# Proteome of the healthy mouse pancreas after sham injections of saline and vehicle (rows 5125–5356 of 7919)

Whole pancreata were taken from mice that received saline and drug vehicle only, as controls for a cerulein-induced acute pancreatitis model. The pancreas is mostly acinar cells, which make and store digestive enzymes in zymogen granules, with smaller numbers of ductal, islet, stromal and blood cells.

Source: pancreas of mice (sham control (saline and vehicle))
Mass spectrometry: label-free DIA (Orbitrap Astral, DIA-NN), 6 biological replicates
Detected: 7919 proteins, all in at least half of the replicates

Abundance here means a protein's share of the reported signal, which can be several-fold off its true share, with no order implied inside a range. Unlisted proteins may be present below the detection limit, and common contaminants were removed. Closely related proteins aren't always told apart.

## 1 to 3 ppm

| Gene | Protein id | Protein name |
| --- | --- | --- |
| Abca1 | P41233 | Phospholipid-transporting ATPase ABCA1 |
| Abcb8 | Q9CXJ4 | Mitochondrial potassium channel ATP-binding subunit |
| Acox1 | Q9R0H0 | Peroxisomal acyl-coenzyme A oxidase 1 |
| Ammecr1l | Q8JZZ6 | AMMECR1-like protein |
| Angel2 | Q8K1C0 | Protein angel homolog 2 |
| Ap5b1 | Q3TAP4 | AP-5 complex subunit beta-1 |
| Apaf1 | O88879 | Apoptotic protease-activating factor 1 |
| Arap1 | Q4LDD4 | Arf-GAP with Rho-GAP domain, ANK repeat and PH domain-containing protein 1 |
| Arid1b | E9Q4N7 | AT-rich interactive domain-containing protein 1B |
| Armt1 | A6H630 | Damage-control phosphatase ARMT1 |
| Asdurf | A0A494BB10 | Asnsd1 upstream reading frame |
| Atxn7l3b | Q3UD01 | Ataxin-7-like protein 3B |
| Bag2 | Q91YN9 | BAG family molecular chaperone regulator 2 |
| Becn1 | O88597 | Beclin-1 |
| Bloc1s2 | Q9CWG9 | Biogenesis of lysosome-related organelles complex 1 subunit 2 |
| Brd2 | Q7JJ13 | Bromodomain-containing protein 2 |
| C1d | O35473 | Nuclear nucleic acid-binding protein C1D |
| C1qc | Q02105 | Complement C1q subcomponent subunit C |
| Camlg | P49070 | Guided entry of tail-anchored proteins factor CAMLG |
| Ccdc141 | E9Q8Q6 | Coiled-coil domain-containing protein 141 |
| Cd163 | Q2VLH6 | Scavenger receptor cysteine-rich type 1 protein M130 |
| Cd68 | P31996 | Macrosialin |
| Cdc26 | Q99JP4 | Anaphase-promoting complex subunit CDC26 |
| Cdh13 | Q9WTR5 | Cadherin-13 |
| Cdk2 | P97377 | Cyclin-dependent kinase 2 |
| Cep170 | Q6A065 | Centrosomal protein of 170 kDa |
| Ces1f | Q91WU0 | Carboxylesterase 1F |
| Clec10a | P49300 | C-type lectin domain family 10 member A |
| Cnot6l | Q8VEG6 | CCR4-NOT transcription complex subunit 6-like |
| Cnpy4 | Q8BQ47 | Protein canopy homolog 4 |
| Colec12 | Q8K4Q8 | Collectin-12 |
| Commd6 | Q3V4B5 | COMM domain-containing protein 6 |
| Crbn | Q8C7D2 | Protein cereblon |
| Csgalnact2 | Q8C1F4 | Chondroitin sulfate N-acetylgalactosaminyltransferase 2 |
| Ctdsp1 | P58466 | Carboxy-terminal domain RNA polymerase II polypeptide A small phosphatase 1 |
| Ctu1 | Q99J10 | Cytoplasmic tRNA 2-thiolation protein 1 |
| D17h6s53e | Q9Z1R4 | Uncharacterized protein C6orf47 homolog |
| Daglb | Q91WC9 | Diacylglycerol lipase-beta |
| Ddx54 | Q8K4L0 | ATP-dependent RNA helicase DDX54 |
| Dennd3 | A2RT67 | DENN domain-containing protein 3 |
| Dennd6a | Q8BH65 | Protein DENND6A |
| Dhrs11 | Q3U0B3 | Dehydrogenase/reductase SDR family member 11 |
| Dido1 | Q8C9B9 | Death-inducer obliterator 1 |
| Dmac1 | Q9CQ00 | Distal membrane-arm assembly complex protein 1 |
| Dnm1 | P39053 | Dynamin-1 |
| Dpf2 | Q61103 | Zinc finger protein ubi-d4 |
| Dph1 | Q5NCQ5 | 2-(3-amino-3-carboxypropyl)histidine synthase subunit 1 |
| Dpy30 | Q99LT0 | Protein dpy-30 homolog |
| Dtx3l | Q3UIR3 | E3 ubiquitin-protein ligase DTX3L |
| Egf | P01132 | Pro-epidermal growth factor |
| Ehbp1l1 | Q99MS7 | EH domain-binding protein 1-like protein 1 |
| Elmo1 | Q8BPU7 | Engulfment and cell motility protein 1 |
| Ephx2 | P34914 | Bifunctional epoxide hydrolase 2 |
| Epn2 | Q8CHU3 | Epsin-2 |
| Fam107b | Q3TGF2 | Protein FAM107B |
| Fam118b | Q8C569 | Protein FAM118B |
| Fam221a | Q8C790 | Protein FAM221A |
| Fam234b | Q8BYI8 | Protein FAM234B |
| Fam32a | Q9CR80 | Protein FAM32A |
| Fam83f | Q3UKU4 | Protein FAM83F |
| Far1 | Q922J9 | Fatty acyl-CoA reductase 1 |
| Fbln2 | P37889 | Fibulin-2 |
| Fbxo3 | Q9DC63 | F-box only protein 3 |
| Fbxo30 | Q8BJL1 | F-box only protein 30 |
| Fcgr2 | P08101 | Low affinity immunoglobulin gamma Fc region receptor II |
| Fgfr1op2 | Q9CRA9 | FGFR1 oncogene partner 2 homolog |
| Fggy | A2AJL3 | FGGY carbohydrate kinase domain-containing protein |
| Fhip1a | Q505K2 | FHF complex subunit HOOK-interacting protein 1A |
| Fhit | O89106 | Bis(5'-adenosyl)-triphosphatase |
| Fkbp10 | Q61576 | Peptidyl-prolyl cis-trans isomerase FKBP10 |
| Gabarapl1 | Q8R3R8 | Gamma-aminobutyric acid receptor-associated protein-like 1 |
| Get1 | Q8K0D7 | Guided entry of tail-anchored proteins factor 1 |
| Glrx5 | Q80Y14 | Glutaredoxin-related protein 5, mitochondrial |
| Glt8d1 | Q6NSU3 | Glycosyltransferase 8 domain-containing protein 1 |
| Gmip | Q6PGG2 | GEM-interacting protein |
| Gpx7 | Q99LJ6 | Glutathione peroxidase 7 |
| Gsdmd | Q9D8T2 | Gasdermin-D |
| Gtf3c5 | Q8R2T8 | General transcription factor 3C polypeptide 5 |
| Habp2 | Q8K0D2 | Factor VII-activating protease |
| Hgh1 | Q8C3I8 | Protein HGH1 homolog |
| Hsbp1 | Q9CQZ1 | Heat shock factor-binding protein 1 |
| Icam1 | P13597 | Intercellular adhesion molecule 1 |
| Ifi35 | Q9D8C4 | Interferon-induced 35 kDa protein homolog |
| Igkv6-15 | A0A140T8M5 | Immunoglobulin kappa variable 6-15 |
| Inpp5a | Q7TNC9 | Inositol polyphosphate-5-phosphatase A |
| Ints10 | Q8K2A7 | Integrator complex subunit 10 |
| Ints12 | Q9D168 | Integrator complex subunit 12 |
| Isca1 | Q9D924 | Iron-sulfur cluster assembly 1 homolog, mitochondrial |
| Itfg2 | Q91WI7 | KICSTOR complex protein ITFG2 |
| Itga5 | P11688 | Integrin alpha-5 |
| Itgav | P43406 | Integrin alpha-V |
| Itsn1 | Q9Z0R4 | Intersectin-1 |
| Kcnq1 | P97414 | Potassium voltage-gated channel subfamily KQT member 1 |
| Kdm5b | Q80Y84 | Lysine-specific demethylase 5B |
| Kifbp | Q6ZPU9 | KIF-binding protein |
| Klhl20 | Q8VCK5 | Kelch-like protein 20 |
| Kptn | Q8VCX6 | KICSTOR complex protein kaptin |
| Krtcap3 | Q8K177 | Keratinocyte-associated protein 3 |
| Lamc3 | Q9R0B6 | Laminin subunit gamma-3 |
| Lamtor5 | Q9D1L9 | Ragulator complex protein LAMTOR5 |
| Las1l | A2BE28 | Ribosomal biogenesis protein LAS1L |
| Letmd1 | Q924L1 | LETM1 domain-containing protein 1 |
| Loxl1 | P97873 | Lysyl oxidase homolog 1 |
| Lrrn4 | P59383 | Leucine-rich repeat neuronal protein 4 |
| Lysmd1 | Q9D0E3 | LysM and putative peptidoglycan-binding domain-containing protein 1 |
| Map2k6 | P70236 | Dual specificity mitogen-activated protein kinase kinase 6 |
| Map3k4 | O08648 | Mitogen-activated protein kinase kinase kinase 4 |
| Mapkapk3 | Q3UMW7 | MAP kinase-activated protein kinase 3 |
| Matn4 | O89029 | Matrilin-4 |
| Mbp | P04370 | Myelin basic protein |
| Mcm2 | P97310 | DNA replication licensing factor MCM2 |
| Mcm4 | P49717 | DNA replication licensing factor MCM4 |
| Mcpt4 | P21812 | Mast cell protease 4 |
| Mettl1 | Q9Z120 | tRNA (guanine-N(7)-)-methyltransferase |
| Mettl16 | Q9CQG2 | RNA N(6)-adenosine-methyltransferase METTL16 |
| Mettl9 | Q9EPL4 | Protein-L-histidine N-pros-methyltransferase |
| Micu2 | Q8CD10 | Calcium uptake protein 2, mitochondrial |
| Mlst8 | Q9DCJ1 | Target of rapamycin complex subunit LST8 |
| Mmab | Q9D273 | Corrinoid adenosyltransferase MMAB |
| Mphosph6 | Q9D1Q1 | M-phase phosphoprotein 6 |
| Mrpl21 | Q9D1N9 | Large ribosomal subunit protein bL21m |
| Mrpl27 | Q99N92 | Large ribosomal subunit protein bL27m |
| Mrpl33 | Q9CQP0 | Large ribosomal subunit protein bL33m |
| Mrpl55 | Q9CZ83 | Large ribosomal subunit protein mL55 |
| Mtmr1 | Q9Z2C4 | Phosphatidylinositol-3-phosphate phosphatase MTMR1 |
| Myef2 | Q8C854 | Myelin expression factor 2 |
| Naa12 | Q9CQX6 | N-terminal amino-acid N(alpha)-acetyltransferase NatA |
| Nbeal2 | Q6ZQA0 | Neurobeachin-like protein 2 |
| Ncf2 | O70145 | Neutrophil cytosol factor 2 |
| Nek9 | Q8K1R7 | Serine/threonine-protein kinase Nek9 |
| Ngdn | Q9DB96 | Neuroguidin |
| Nipbl | Q6KCD5 | Nipped-B-like protein |
| Nmi | O35309 | N-myc-interactor |
| Nol12 | Q8BG17 | Nucleolar protein 12 |
| Nol3 | Q9D1X0 | Nucleolar protein 3 |
| Nrf1 | Q9WU00 | Nuclear respiratory factor 1 |
| Nrp1 | P97333 | Neuropilin-1 |
| Nubp2 | Q9R061 | Cytosolic Fe-S cluster assembly factor NUBP2 |
| Nudt3 | Q9JI46 | Diphosphoinositol polyphosphate phosphohydrolase 1 |
| P01646 | P01646 | Ig kappa chain V-V region HP 123E6 |
| P01675 | P01675 | Ig kappa chain V-VI region XRPC 44 |
| Paf1 | Q8K2T8 | RNA polymerase II-associated factor 1 homolog |
| Palld | Q9ET54 | Palladin |
| Parg | O88622 | Poly(ADP-ribose) glycohydrolase |
| Parm1 | Q923D3 | Prostate androgen-regulated mucin-like protein 1 homolog |
| Parp3 | Q3ULW8 | Protein mono-ADP-ribosyltransferase PARP3 |
| Pcnt | P48725 | Pericentrin |
| Pelp1 | Q9DBD5 | Proline-, glutamic acid- and leucine-rich protein 1 |
| Pgs1 | Q8BHF7 | CDP-diacylglycerol--glycerol-3-phosphate 3-phosphatidyltransferase, mitochondrial |
| Phaf1 | Q922R1 | Phagosome assembly factor 1 |
| Phax | Q9JJT9 | Phosphorylated adapter RNA export protein |
| Pisd | Q8BSF4 | Phosphatidylserine decarboxylase proenzyme, mitochondrial |
| Pitpnm1 | O35954 | Membrane-associated phosphatidylinositol transfer protein 1 |
| Pnisr | A2AJT4 | Arginine/serine-rich protein PNISR |
| Poglut2 | Q9JHP7 | Protein O-glucosyltransferase 2 |
| Pole3 | Q9JKP7 | DNA polymerase epsilon subunit 3 |
| Ppfibp1 | Q8C8U0 | Liprin-beta-1 |
| Ppm1k | Q8BXN7 | Protein phosphatase Mn(2+)-dependent 1K |
| Ppp6r1 | Q7TSI3 | Serine/threonine-protein phosphatase 6 regulatory subunit 1 |
| Prcp | Q7TMR0 | Lysosomal Pro-X carboxypeptidase |
| Prkrip1 | Q9CWV6 | PRKR-interacting protein 1 |
| Prss8 | Q9ESD1 | Prostasin |
| Ptgs1 | P22437 | Prostaglandin G/H synthase 1 |
| Pxylp1 | Q8BHA9 | 2-phosphoxylose phosphatase 1 |
| Qrich1 | Q3UA37 | Transcriptional regulator QRICH1 |
| Rab23 | P35288 | Ras-related protein Rab-23 |
| Rab24 | P35290 | Ras-related protein Rab-24 |
| Raph1 | F2Z3U3 | Ras association (RalGDS/AF-6) and pleckstrin homology domains 1 |
| Rasa1 | E9PYG6 | Ras GTPase-activating protein 1 |
| Rbck1 | Q9WUB0 | RanBP-type and C3HC4-type zinc finger-containing protein 1 |
| Rchy1 | Q9CR50 | RING finger and CHY zinc finger domain-containing protein 1 |
| Rcn3 | Q8BH97 | Reticulocalbin-3 |
| Rft1 | Q8C3B8 | Man(5)GlcNAc(2)-PP-dolichol translocation protein RFT1 |
| Rgl2 | Q61193 | Ral guanine nucleotide dissociation stimulator-like 2 |
| Rmnd1 | Q8CI78 | Required for meiotic nuclear division protein 1 homolog |
| Rnf126 | Q91YL2 | E3 ubiquitin-protein ligase RNF126 |
| Rnf181 | Q9CY62 | E3 ubiquitin-protein ligase RNF181 |
| Rprd2 | Q6NXI6 | Regulation of nuclear pre-mRNA domain-containing protein 2 |
| Rundc1 | Q0VDN7 | RUN domain-containing protein 1 |
| Scaf1 | Q5U4C3 | Splicing factor, arginine/serine-rich 19 |
| Serhl | Q9EPB5 | Serine hydrolase-like protein |
| Serpina6 | Q06770 | Corticosteroid-binding globulin |
| Serpinb6b | O08804 | NK13 |
| Slc25a46 | Q9CQS4 | Mitochondrial outer membrane protein SLC25A46 |
| Slc35d1 | A2AKQ0 | Nucleotide sugar transporter SLC35D1 |
| Slc38a9 | Q8BGD6 | Neutral amino acid transporter 9 |
| Slc9a6 | A1L3P4 | Sodium/hydrogen exchanger 6 |
| Slc9a8 | Q8R4D1 | Sodium/hydrogen exchanger 8 |
| Smad4 | P97471 | Mothers against decapentaplegic homolog 4 |
| Smc2 | Q8CG48 | Structural maintenance of chromosomes protein 2 |
| Smcr8 | Q3UMB5 | Guanine nucleotide exchange protein SMCR8 |
| Smtn | Q921U8 | Smoothelin |
| Snrnp27 | Q8K194 | U4/U6.U5 small nuclear ribonucleoprotein 27 kDa protein |
| Snx17 | Q8BVL3 | Sorting nexin-17 |
| Sorbs1 | Q62417 | Sorbin and SH3 domain-containing protein 1 |
| Spg21 | Q9CQC8 | Maspardin |
| St6galnac2 | P70277 | Alpha-N-acetylgalactosaminide alpha-2,6-sialyltransferase 2 |
| St6galnac4 | Q9R2B6 | Alpha-N-acetyl-neuraminyl-2,3-beta-galactosyl-1,3-N-acetyl-galactosaminide alpha-2,6-sialyltransferase |
| Stat2 | Q9WVL2 | Signal transducer and activator of transcription 2 |
| Stc2 | O88452 | Stanniocalcin-2 |
| Sugp1 | Q8CH02 | SURP and G-patch domain-containing protein 1 |
| Tab1 | Q8CF89 | TGF-beta-activated kinase 1 and MAP3K7-binding protein 1 |
| Taf10 | Q8K0H5 | Transcription initiation factor TFIID subunit 10 |
| Tanc2 | A2A690 | Protein TANC2 |
| Tbc1d1 | Q60949 | TBC1 domain family member 1 |
| Tbc1d13 | Q8R3D1 | TBC1 domain family member 13 |
| Tbc1d20 | Q9D9I4 | TBC1 domain family member 20 |
| Tbc1d2b | Q3U0J8 | TBC1 domain family member 2B |
| Tbce | Q8CIV8 | Tubulin-specific chaperone E |
| Tex2 | Q6ZPJ0 | Testis-expressed protein 2 |
| Thg1l | Q9CY52 | Probable tRNA(His) guanylyltransferase |
| Tle5 | P63002 | TLE family member 5 |
| Tlr3 | Q99MB1 | Toll-like receptor 3 |
| Tmcc1 | Q69ZZ6 | Transmembrane and coiled-coil domains protein 1 |
| Tmem62 | Q8BXJ9 | Transmembrane protein 62 |
| Tmx4 | Q8C0L0 | Thioredoxin-related transmembrane protein 4 |
| Tspan8 | Q8R3G9 | Tetraspanin-8 |
| Ttc7b | E9Q6P5 | Tetratricopeptide repeat protein 7B |
| Ttl | P38585 | Tubulin--tyrosine ligase |
| Tubb3 | Q9ERD7 | Tubulin beta-3 chain |
| Ube2b | P63147 | Ubiquitin-conjugating enzyme E2 B |
| Unk | Q8BL48 | RING finger protein unkempt homolog |
| Utp23 | Q9CX11 | rRNA-processing protein UTP23 homolog |
| Vcan | Q62059 | Versican core protein |
| Vmac | Q8BP01 | Vimentin-type intermediate filament-associated coiled-coil protein |
| Vps37c | Q8R105 | Vacuolar protein sorting-associated protein 37C |
| Vwf | Q8CIZ8 | von Willebrand factor |
| Wdr45 | Q91VM3 | WD repeat domain phosphoinositide-interacting protein 4 |
| Ythdc1 | E9Q5K9 | YTH domain-containing protein 1 |
| Zgpat | Q8VDM1 | Zinc finger CCCH-type with G patch domain-containing protein |
| Znf638 | Q61464 | Zinc finger protein 638 |
| Znrf2 | Q71FD5 | E3 ubiquitin-protein ligase ZNRF2 |